== hrpA (ATP-dependent RNA helicase HrpA) in Escherichia coli [P43329] ==

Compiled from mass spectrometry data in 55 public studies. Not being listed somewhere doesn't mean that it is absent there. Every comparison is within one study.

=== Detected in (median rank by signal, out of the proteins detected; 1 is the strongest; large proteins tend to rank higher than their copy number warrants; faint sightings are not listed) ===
• cultured cells (Escherichia coli with Escherichia virus T7)  #360 of 2700 (1 study)
• cultured cells  #730 of 1900 (49 studies, middle half 610 to 950)
• cultured cells (Escherichia coli with Piromyces finnis)  #770 of 1600 (1 study)
• biofilm  #1000 of 2100 (2 studies, 920 to 1200)
• cultured cells (Escherichia coli with Escherichia phage hildybeyeler)  #1200 of 2400 (1 study)

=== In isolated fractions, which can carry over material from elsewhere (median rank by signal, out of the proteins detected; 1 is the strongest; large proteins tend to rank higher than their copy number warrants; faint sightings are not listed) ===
• cultured cells, OOPS interphase  #93 of 1100 (1 study)
• cultured cells, membrane vesicles, gradient fraction 2  #92 of 760 (1 study)
• cultured cells, membrane vesicles, gradient fraction 10  #180 of 1100 (1 study)
• cultured cells, membrane vesicles  #220 of 1500 (1 study)
• cultured cells, membrane vesicles, gradient fraction 8  #260 of 2000 (1 study)
• cultured cells, membrane vesicles, gradient fraction 11  #260 of 1900 (1 study)
• cultured cells, membrane vesicles, gradient fraction 3  #280 of 1600 (1 study)
• cultured cells, membrane vesicles, gradient fraction 7  #340 of 2000 (1 study)
• cultured cells, membranes  #360 of 2000 (1 study)
• cultured cells, membrane vesicles, gradient fraction 6  #400 of 2000 (1 study)
• cultured cells, membrane vesicles, gradient fraction 5  #460 of 2000 (1 study)
• cultured cells, membrane vesicles, gradient fraction 4  #460 of 2000 (1 study)

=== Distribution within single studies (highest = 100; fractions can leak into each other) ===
• fractions of cultured cells: membrane vesicles, gradient fraction 2 100, membrane vesicles 57, membrane vesicles, gradient fraction 8 56, membrane vesicles, gradient fraction 3 53, down to membrane vesicles, gradient fraction 5 35
• fractions of cultured cells: Tris/SDS-soluble fraction 100, Tris-soluble fraction 8

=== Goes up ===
• sdsR deletion vs wild type, in Escherichia coli K-12 MG1655 cells grown in Gutnick minimal medium and nitrogen-starved for 24 h: 1.3-fold (n=3)
• K4M* strain vs K4e parental strain, during mevalonate production, in engineered formatotrophic Escherichia coli K4 strains carrying the mevalonate pathway plasmid: 2.6-fold (n=4)
• evolved K4Me1 vs K4e parental strain, during mevalonate production, in engineered formatotrophic Escherichia coli K4 strains carrying the mevalonate pathway plasmid: 2-fold (n=4)
• evolved K4Me2 vs K4e parental strain, during mevalonate production, in engineered formatotrophic Escherichia coli K4 strains carrying the mevalonate pathway plasmid: 2.3-fold (n=4)
• evolved K4Me2 vs K4e parental strain, in engineered formatotrophic Escherichia coli K4 strains: 1.6-fold (n=3)

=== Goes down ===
• periplasmic hGH production (OmpA signal peptide) vs empty vector, in Escherichia coli W3110 Δrha cells carrying a rhamnose-inducible expression vector, grown in LB: 1.9-fold (n=3)

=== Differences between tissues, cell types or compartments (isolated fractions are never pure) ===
• Tris/SDS-soluble fraction vs Tris-soluble fraction, in Escherichia coli K-12 MG1655 cells grown in LB to early stationary phase: 14-fold higher (n=3)